**Gm17067 – Predicted gene 17067 in Mus musculus**

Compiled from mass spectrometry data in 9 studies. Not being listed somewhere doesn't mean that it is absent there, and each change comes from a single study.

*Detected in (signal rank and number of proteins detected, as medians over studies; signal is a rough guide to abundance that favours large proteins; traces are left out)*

- CGR8 cells: #2900 of 6000 (1 study)
- embryonic stem cells: #2900 of 5000 (3 studies, 2800 to 4200)
- pluripotent stem cells: #3500 of 7000 (1 study)

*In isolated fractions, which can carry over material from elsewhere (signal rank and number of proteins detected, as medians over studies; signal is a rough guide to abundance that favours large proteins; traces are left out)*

- embryonic stem cells, chromatin: #1100 of 6100 (2 studies, 1000 to 1200)

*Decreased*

- 72 h of epiblast-like cell induction vs untreated — mouse embryonic stem cells (E14TG2a) differentiated towards epiblast-like cells — 1.5x (n=4)
- epiblast-like cells (48 h differentiation) vs naive embryonic stem cells, both wild type — epiblast-like cells differentiated for 48 h from mouse J1 embryonic stem cells vs naive mouse J1 embryonic stem cells cultured in 2i/LIF — 3x (n=3)
- 48 h vs 0 h — mouse embryonic stem cell-derived gastruloids — 2x (n=3)
- 72 h vs 0 h — mouse embryonic stem cell-derived gastruloids — quantified only in 0 h (n=3)
- 96 h vs 0 h — mouse embryonic stem cell-derived gastruloids — quantified only in 0 h (n=3)
- 120 h vs 0 h — mouse embryonic stem cell-derived gastruloids — quantified only in 0 h (n=3)
- CMTR1 conditional knockout (Emx1-Cre) vs wild type — hippocampus of 10-week-old male mice — 1.8x (n=4)